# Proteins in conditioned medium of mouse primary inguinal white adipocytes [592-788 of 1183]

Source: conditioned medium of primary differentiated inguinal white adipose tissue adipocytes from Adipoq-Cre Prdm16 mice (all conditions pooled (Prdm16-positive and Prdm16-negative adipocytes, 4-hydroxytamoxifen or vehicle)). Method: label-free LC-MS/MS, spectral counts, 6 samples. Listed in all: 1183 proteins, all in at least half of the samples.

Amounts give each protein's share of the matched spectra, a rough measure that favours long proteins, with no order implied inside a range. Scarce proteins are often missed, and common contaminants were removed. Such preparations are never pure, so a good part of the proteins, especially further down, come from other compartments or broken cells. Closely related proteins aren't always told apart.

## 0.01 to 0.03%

| Gene | Protein id | Description | Known location |
| --- | --- | --- | --- |
| Acaa1a | Q921H8 | 3-ketoacyl-CoA thiolase A, peroxisomal | peroxisome |
| Aco2 | Q99KI0 | Aconitate hydratase, mitochondrial | mitochondrion |
| Acss2 | Q9QXG4 | Acetyl-coenzyme A synthetase, cytoplasmic | cytoplasm and cytosol |
| Ahsa1 | Q8BK64 | Activator of 90 kDa heat shock protein ATPase homolog 1 | cytoplasm and cytosol |
| Ak3 | Q9WTP7 | GTP:AMP phosphotransferase AK3, mitochondrial | mitochondrion |
| Aldh2 | P47738 | Aldehyde dehydrogenase, mitochondrial | mitochondrion |
| Angptl2 | Q9R045 | Angiopoietin-related protein 2 | secreted |
| Angptl4 | Q9Z1P8 | Angiopoietin-related protein 4 | secreted and extracellular space |
| Aoah | O35298 | Acyloxyacyl hydrolase | secreted and cytoplasmic vesicle |
| Ap1g1 | P22892 | AP-1 complex subunit gamma-1 | Golgi and cytoplasmic vesicle |
| Ap2a1 | P17426 | AP-2 complex subunit alpha-1 | cell membrane and membrane |
| Aplp2 | Q3UDL6 | Amyloid beta precursor like protein 2 |  |
| Arhgap1 | Q8BQW4 | Rho GTPase-activating protein 1 |  |
| Arsa | P50428 | Arylsulfatase A | endoplasmic reticulum and lysosome |
| Asns | Q61024 | Asparagine synthetase [glutamine-hydrolyzing] |  |
| Atp5f1d | Q9D3D9 | ATP synthase F(1) complex subunit delta, mitochondrial | mitochondrion |
| Bag3 | Q9JLV1 | BAG family molecular chaperone regulator 3 | nucleus and cytoplasm |
| Banf1 | O54962 | Barrier-to-autointegration factor | nucleus and chromosome |
| Bax | Q07813 | Apoptosis regulator BAX | mitochondrion and cytoplasm |
| Bcat2 | O35855 | Branched-chain-amino-acid aminotransferase, mitochondrial | mitochondrion |
| Blvra | Q9CY64 | Biliverdin reductase A | cytoplasm and cytosol |
| Bpnt1 | Q9Z0S1 | 3'(2'),5'-bisphosphate nucleotidase 1 |  |
| Btd | Q8CIF4 | Biotinidase | secreted and extracellular space |
| Btf3 | Q64152 | Transcription factor BTF3 | cytoplasm and nucleus |
| Btf3l4 | Q9CQH7 | Transcription factor BTF3 homolog 4 |  |
| C2 | P21180 | Complement C2 | secreted and cell surface |
| Capn2 | O08529 | Calpain-2 catalytic subunit | cytoplasm and cell membrane |
| Capns1 | O88456 | Calpain small subunit 1 | cytoplasm and cell membrane |
| Capza2 | Q3UBZ3 | F-actin-capping protein subunit alpha |  |
| Capzb | A2AMW0 | F-actin-capping protein subunit beta |  |
| Cbx1 | P83917 | Chromobox protein homolog 1 | nucleus |
| Ccdc80 | Q8R2G6 | Coiled-coil domain-containing protein 80 | secreted and extracellular space |
| Cd14 | P10810 | Monocyte differentiation antigen CD14 | cell membrane and secreted |
| Cd63 | Q8BT06 | Tetraspanin |  |
| Cd68 | P31996 | Macrosialin | endosome membrane and lysosome |
| Cd81 | P35762 | CD81 antigen | cell membrane and basolateral cell membrane |
| Clic1 | Q9Z1Q5 | Chloride intracellular channel protein 1 | nucleus and cytoplasm |
| Clic4 | Q543N5 | Chloride intracellular channel protein |  |
| Clta | O08585 | Clathrin light chain A | cytoplasmic vesicle membrane and membrane |
| Cltb | Q3TJ95 | Clathrin light chain |  |
| Clybl | Q8R4N0 | Citramalyl-CoA lyase, mitochondrial | mitochondrion |
| Col14a1 | B7ZNH7 | Collagen alpha-1(XIV) chain |  |
| Cope | O89079 | Coatomer subunit epsilon | cytoplasm and Golgi |
| Cox5a | P12787 | Cytochrome c oxidase subunit 5A, mitochondrial | mitochondrion |
| Csrp1 | P97315 | Cysteine and glycine-rich protein 1 | nucleus |
| Ctsf | Q9R013 | Cathepsin F | lysosome |
| Ctsh | P49935 | Pro-cathepsin H | lysosome |
| Ctso | Q8BM88 | Cathepsin O | lysosome |
| Cxcl16 | Q8BSU2 | C-X-C motif chemokine 16 | membrane |
| Cyb5a | P56395 | Cytochrome b5 | endoplasmic reticulum and microsome membrane |
| Cyrib | Q921M7 | CYFIP-related Rac1 interactor B | membrane and mitochondrion |
| Ddb1 | Q3U1J4 | DNA damage-binding protein 1 | cytoplasm and nucleus |
| Ddx39b | Q9Z1N5 | Spliceosome RNA helicase Ddx39b | nucleus and cytoplasm |
| Dlat | Q8BMF4 | Dihydrolipoyllysine-residue acetyltransferase component of pyruvate dehydrogenase complex, mitochondrial | mitochondrion |
| Dlst | Q9D2G2 | Dihydrolipoyllysine-residue succinyltransferase component of 2-oxoglutarate dehydrogenase complex, mitochondrial | mitochondrion and nucleus |
| Dnajb11 | Q99KV1 | DnaJ homolog subfamily B member 11 | endoplasmic reticulum |
| Dpy30 | Q99LT0 | Protein dpy-30 homolog | nucleus and Golgi |
| Dstn | Q9R0P5 | Destrin |  |
| Ehd1 | Q3T9A1 | Dynamin-type G domain-containing protein |  |
| Ehd2 | Q8BH64 | EH domain-containing protein 2 | cell membrane and membrane |
| Eif2s3x | Q9Z0N1 | Eukaryotic translation initiation factor 2 subunit 3, X-linked | cytoplasm and cytosol |
| Eif3a | P23116 | Eukaryotic translation initiation factor 3 subunit A | cytoplasm and cytoskeleton |
| Eif3b | Q8JZQ9 | Eukaryotic translation initiation factor 3 subunit B | cytoplasm and stress granule |
| Eif4a1 | P60843 | Eukaryotic initiation factor 4A-I | cytoplasm and perinuclear region |
| Eif4ebp1 | Q60876 | Eukaryotic translation initiation factor 4E-binding protein 1 | cytoplasm and nucleus |
| Elob | P62869 | Elongin-B | nucleus |
| Epb41l2 | O70318 | Band 4.1-like protein 2 | cytoplasm and cytoskeleton |
| Erp44 | Q9D1Q6 | Endoplasmic reticulum resident protein 44 | endoplasmic reticulum |
| Esyt1 | Q3U7R1 | Extended synaptotagmin-1 | endoplasmic reticulum and cell membrane |
| Etf1 | Q3TL10 | Eukaryotic peptide chain release factor subunit 1 |  |
| Fkbp3 | Q62446 | Peptidyl-prolyl cis-trans isomerase FKBP3 | nucleus |
| Fst | P47931 | Follistatin | secreted and nucleus |
| Fuca1 | Q99LJ1 | Tissue alpha-L-fucosidase | lysosome |
| Fuom | Q8R2K1 | Fucose mutarotase |  |
| Fus | P56959 | RNA-binding protein FUS | nucleus |
| G3bp2 | P97379 | Ras GTPase-activating protein-binding protein 2 | cytoplasm and stress granule |
| Galns | Q571E4 | N-acetylgalactosamine-6-sulfatase | lysosome |
| Gatd3 | Q9D172 | Glutamine amidotransferase-like class 1 domain-containing protein 3, mitochondrial | mitochondrion |
| Glo1 | Q9CPU0 | Lactoylglutathione lyase |  |
| Gnptg | A0A0R4J0H5 | N-acetylglucosamine-1-phosphotransferase subunit gamma |  |
| Gyg1 | K3W4S6 | Glycogenin-1 |  |
| Hnrnpa0 | Q9CX86 | Heterogeneous nuclear ribonucleoprotein A0 | nucleus |
| Hsd17b10 | A2AFQ2 | 3-hydroxyacyl-CoA dehydrogenase type-2 |  |
| Hspa13 | Q8BM72 | Heat shock 70 kDa protein 13 | microsome and endoplasmic reticulum |
| Hyou1 | Q9JKR6 | Hypoxia up-regulated protein 1 | endoplasmic reticulum |
| Idh3a | Q9D6R2 | Isocitrate dehydrogenase [NAD] subunit alpha, mitochondrial | mitochondrion |
| Igf1 | E9PU89 | Insulin-like growth factor 1 |  |
| Igsf10 | Q3V1M1 | Immunoglobulin superfamily member 10 | secreted |
| Impa1 | Q3U5R8 | Inositol-1-monophosphatase |  |
| Ipo5 | Q8BKC5 | Importin-5 | cytoplasm and nucleus |
| Lactb2 | Q99KR3 | Endoribonuclease LACTB2 | mitochondrion |
| Lipe | E9Q4M2 | Hormone-sensitive lipase |  |
| Lzic | Q8K3C3 | Protein LZIC |  |
| Man1c1 | Q6NXK9 | alpha-1,2-Mannosidase |  |
| Mif | P34884 | Macrophage migration inhibitory factor | secreted and cytoplasm |
| Mmp11 | Q02853 | Stromelysin-3 | secreted and extracellular space |
| Mmp12 | Q3TCW6 | Matrix metallopeptidase 12 |  |
| Mmp14 | P53690 | Matrix metalloproteinase-14 | cell membrane and melanosome |
| Mrpl12 | Q9DB15 | Large ribosomal subunit protein bL12m | mitochondrion |
| Mylk | B1B1A8 | Myosin light chain kinase, smooth muscle |  |
| Naga | Q9QWR8 | Alpha-N-acetylgalactosaminidase | lysosome |
| Nap1l4 | B7ZNL2 | Nap1l4 protein |  |
| Nedd8 | P29595 | Ubiquitin-like protein NEDD8 | nucleus |
| Nit2 | Q9JHW2 | Omega-amidase NIT2 | cytoplasm |
| Nln | Q91YP2 | Neurolysin, mitochondrial | mitochondrion and cytoplasm |
| Npy | P57774 | Pro-neuropeptide Y | secreted and cytoplasmic vesicle |
| Nrp1 | P97333 | Neuropilin-1 | mitochondrion and cell membrane |
| Nucb2 | P81117 | Nucleobindin-2 | cytoplasm and perikaryon |
| Nudc | O35685 | Nuclear migration protein nudC | cytoplasm and cytoskeleton |
| Nutf2 | P61971 | Nuclear transport factor 2 | cytoplasm and cytosol |
| Pafah1b2 | Q61206 | Platelet-activating factor acetylhydrolase IB subunit alpha2 | cytoplasm |
| Pcnp | Q6P8I4 | PEST proteolytic signal-containing nuclear protein | nucleus |
| Pdcd5 | P56812 | Programmed cell death protein 5 |  |
| Pdcd6ip | Q6ZPS9 | Programmed cell death 6-interacting protein |  |
| Pf4 | Q9Z126 | Platelet factor 4 | secreted |
| Picalm | Q7M6Y3 | Phosphatidylinositol-binding clathrin assembly protein | cell membrane and membrane |
| Ppp2ca | P63330 | Serine/threonine-protein phosphatase 2A catalytic subunit alpha isoform | cytoplasm and nucleus |
| Ppt1 | O88531 | Palmitoyl-protein thioesterase 1 | lysosome and secreted |
| Prdx4 | B1AZS9 | thioredoxin-dependent peroxiredoxin |  |
| Prkar1a | Q9DBC7 | cAMP-dependent protein kinase type I-alpha regulatory subunit | cell membrane |
| Psmc4 | Q3TUN5 | 26S proteasome regulatory subunit 6B |  |
| Psmd1 | Q3TXS7 | 26S proteasome non-ATPase regulatory subunit 1 |  |
| Psmd11 | Q8BG32 | 26S proteasome non-ATPase regulatory subunit 11 |  |
| Psmd13 | Q9WVJ2 | 26S proteasome non-ATPase regulatory subunit 13 |  |
| Psmd14 | O35593 | 26S proteasome non-ATPase regulatory subunit 14 |  |
| Psmd6 | Q99JI4 | 26S proteasome non-ATPase regulatory subunit 6 |  |
| Ptx3 | P48759 | Pentraxin-related protein PTX3 | secreted |
| Puf60 | Q3UEB3 | Poly(U)-binding-splicing factor PUF60 | nucleus |
| Qdpr | Q8BVI4 | Dihydropteridine reductase |  |
| Rnaset2a | C0HKG5 | Ribonuclease T2-A | secreted and lysosome |
| Rnh1 | Q91VI7 | Ribonuclease inhibitor | cytoplasm and nucleus |
| Rpl18 | P35980 | Large ribosomal subunit protein eL18 | cytoplasm and cytosol |
| Rpl5 | P47962 | Large ribosomal subunit protein uL18 | cytoplasm and nucleus |
| Rps12 | P63323 | Small ribosomal subunit protein eS12 | nucleus and nucleolus |
| Rps3a | P97351 | Small ribosomal subunit protein eS1 | cytoplasm and nucleus |
| Rps5 | P97461 | Small ribosomal subunit protein uS7 | cytoplasm and nucleus |
| Rtn3 | Q9ES97 | Reticulon-3 | endoplasmic reticulum and Golgi |
| Sae1 | Q9R1T2 | SUMO-activating enzyme subunit 1 | nucleus |
| Sdcbp | O88601 | Syntenin |  |
| Sec31a | Q3UPL0 | Protein transport protein Sec31A | cytoplasm and cytoplasmic vesicle |
| Selenop | P70274 | Selenoprotein P | secreted |
| Septin7 | E9Q1G8 | Septin |  |
| Serpinb1a | Q9D154 | Leukocyte elastase inhibitor A | secreted and cytoplasm |
| Serpine1 | P22777 | Plasminogen activator inhibitor 1 | secreted |
| Sfpq | Q8VIJ6 | Splicing factor, proline- and glutamine-rich | nucleus and cytoplasm |
| Sgta | Q8BJU0 | Small glutamine-rich tetratricopeptide repeat-containing protein alpha | cytoplasm and nucleus |
| Skp1 | Q9WTX5 | S-phase kinase-associated protein 1 |  |
| Snrpd3 | P62320 | Small nuclear ribonucleoprotein Sm D3 | cytoplasm and cytosol |
| Sparcl1 | P70663 | SPARC-like protein 1 | secreted and extracellular space |
| Srpx | Q9R0M3 | Sushi-repeat-containing protein SRPX |  |
| Srpx2 | Q8R054 | Sushi repeat-containing protein SRPX2 | secreted and cytoplasm |
| Stx12 | Q9ER00 | Syntaxin-12 | endosome membrane and Golgi |
| Sumo3 | Q9Z172 | Small ubiquitin-related modifier 3 | cytoplasm and nucleus |
| Tbca | P48428 | Tubulin-specific chaperone A | cytoplasm and cytoskeleton |
| Tcp1 | P11983 | T-complex protein 1 subunit alpha | cytoplasm and cytosol |
| Tmsb10 | Q6ZWY8 | Thymosin beta-10 | cytoplasm and cytoskeleton |
| Tpd52l2 | Q9CYZ2 | Tumor protein D54 |  |
| Tpm3 | E9Q5J9 | Tropomyosin 3, gamma |  |
| Ube2d3 | P61079 | Ubiquitin-conjugating enzyme E2 D3 | cell membrane and endosome membrane |
| Ube2k | P61087 | Ubiquitin-conjugating enzyme E2 K | cytoplasm |
| Uggt1 | Q6P5E4 | UDP-glucose:glycoprotein glucosyltransferase 1 | endoplasmic reticulum |
| Vapa | Q9WV55 | Vesicle-associated membrane protein-associated protein A | endoplasmic reticulum and cell membrane |
| Ybx1 | Q810K5 | Y box protein 1 |  |
| Ykt6 | Q9CQW1 | Synaptobrevin homolog YKT6 | cytoplasm and cytosol |
| Ythdc2 | B2RR83 | 3'-5' RNA helicase YTHDC2 | cytoplasm and perinuclear region |
| Ywhah | P68510 | 14-3-3 protein eta | cytoplasm |

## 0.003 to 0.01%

| Gene | Protein id | Protein name | Known location |
| --- | --- | --- | --- |
| Abracl | Q4KML4 | Costars family protein ABRACL |  |
| Adam10 | O35598 | Disintegrin and metalloproteinase domain-containing protein 10 | cell membrane and Golgi |
| Anp32a | O35381 | Acidic leucine-rich nuclear phosphoprotein 32 family member A | nucleus and cytoplasm |
| Brip1os | Q6NXM5 | 4632419I22Rik protein |  |
| Carhsp1 | Q9CR86 | Calcium-regulated heat stable protein 1 | cytoplasm and p-body |
| Cdh11 | P55288 | Cadherin-11 | cell membrane |
| Coro1b | Q9WUM3 | Coronin-1B | cytoplasm and cytoskeleton |
| Coro1c | Q9WUM4 | Coronin-1C | cell membrane and cell projection |
| Dctn1 | E9Q586 | Dynactin subunit 1 |  |
| Dynll2 | Q9D0M5 | Dynein light chain 2, cytoplasmic | cytoplasm and cytoskeleton |
| Dynlrb1 | P62627 | Dynein light chain roadblock-type 1 | cytoplasm and cytoskeleton |
| Eif4b | Q8BGD9 | Eukaryotic translation initiation factor 4B |  |
| Erh | P84089 | Enhancer of rudimentary homolog | nucleus |
| Gpx3 | P46412 | Glutathione peroxidase 3 | secreted |
| Gpx7 | Q99LJ6 | Glutathione peroxidase 7 | secreted |
| Htra3 | Q9D236 | Serine protease HTRA3 | secreted |
| Ipo9 | Q91YE6 | Importin-9 | cytoplasm and nucleus |
| Itpa | Q9D892 | Inosine triphosphate pyrophosphatase | cytoplasm |
| Kpna4 | A0A0B4J1E7 | Karyopherin subunit alpha 4 |  |
| Nedd4 | B2RSC8 | E3 ubiquitin-protein ligase |  |
| Niban2 | Q8R1F1 | Protein Niban 2 | cytoplasm and cytosol |
| Prcp | Q7TMR0 | Lysosomal Pro-X carboxypeptidase | lysosome |
| Prnp | Q3UG89 | Major prion protein |  |
| Psat1 | Q99K85 | Phosphoserine aminotransferase |  |
| Psmc6 | P62334 | 26S proteasome regulatory subunit 10B | cytoplasm and nucleus |
| Q3UCQ7 | Q3UCQ7 | Lysine--tRNA ligase |  |
| Rpl13 | P47963 | Large ribosomal subunit protein eL13 | cytoplasm |
| Serpinb9 | O08797 | Leukocyte elastase inhibitor |  |
| Set | Q9EQU5 | Protein SET | cytoplasm and cytosol |
| Tfg | Q9D828 | PB1 domain-containing protein |  |
| Uso1 | Q9Z1Z0 | General vesicular transport factor p115 | cytoplasm and cytosol |